**Mus musculus P01671 Ig kappa chain V-III region PC 7175**

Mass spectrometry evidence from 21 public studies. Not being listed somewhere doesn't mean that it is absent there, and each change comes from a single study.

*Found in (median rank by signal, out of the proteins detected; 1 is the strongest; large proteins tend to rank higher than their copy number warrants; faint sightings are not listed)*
ascites | #130 of 1500 (2 studies, 90 to 160)
blood plasma | #210 of 840 (9 studies, middle half 150 to 260)
blood serum | #250 of 950 (2 studies, 65 to 440)
bloodstream-form parasites (Trypanosoma brucei brucei with Mus musculus) | #1500 of 5300 (1 study)
bronchoalveolar lavage fluid | #680 of 1000 (2 studies, 660 to 690)
colon | #4600 of 8800 (1 study)

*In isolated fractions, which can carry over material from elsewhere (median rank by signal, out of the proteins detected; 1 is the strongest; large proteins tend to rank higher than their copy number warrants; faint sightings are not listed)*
blood serum, chylomicrons | #56 of 320 (1 study)
blood serum, VLDL | #130 of 960 (1 study)
blood serum, HDL | #140 of 610 (1 study)

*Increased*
splenic CD23+ B cells from mice, purified and stimulated in vitro | TLR9 ligand added vs none, in wild-type B cells stimulated with anti-IgM and anti-CD40 | 1.7-fold (n=4)
splenic CD23+ B cells from mice, purified and stimulated in vitro | TLR9 ligand added vs none, in Rock1 knockout B cells stimulated with anti-IgM and anti-CD40 | 1.8-fold (n=4)
blood plasma of C57BL/6 (Black) mice | 12 days after Trypanosoma brucei brucei infection vs before infection, in control Black mice | 5.9-fold (n=3)
blood plasma of haptoglobin-knockout mice | 12 days after Trypanosoma brucei brucei infection vs before infection, in haptoglobin-knockout mice | 15-fold (n=3)
TCA/acetone-precipitated serum of adult male DBA/2 mice | malaria-associated ARDS at 7 days post-infection vs uninfected control | 7.2-fold (n=4)
TCA/acetone-precipitated serum of adult male DBA/2 mice | malaria-associated ARDS at 9 days post-infection vs uninfected control | 21-fold (n=4)
back skin of adult mice | imiquimod with vehicle gel vs vehicle gel only | 21-fold (n=6)

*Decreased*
kidney of adult male C57BL/6 mice | sepsis-associated acute kidney injury vs sepsis without kidney injury, both 24 h after LPS | quantified only in sepsis (n=6)